Title: Cyclin-dependent kinase 1-A (cdk1-a), Xenopus laevis [P35567]

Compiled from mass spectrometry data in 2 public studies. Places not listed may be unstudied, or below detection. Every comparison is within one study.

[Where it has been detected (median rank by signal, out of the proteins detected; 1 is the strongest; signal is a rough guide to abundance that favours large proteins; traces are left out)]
- oocytes — rank 1200 of 5100 (1 study)

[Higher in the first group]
- Xenopus laevis A6-MCI kidney epithelial cells (inducible Multicilin) | dexamethasone (16 h) vs not induced | 2.2× (n=3)
- Xenopus laevis A6-MCI kidney epithelial cells (inducible Multicilin) | dexamethasone (24 h) vs not induced | 5.2× (n=3)
- Xenopus laevis A6-MCI kidney epithelial cells (inducible Multicilin) | dexamethasone (48 h) vs not induced | 2.5× (n=3)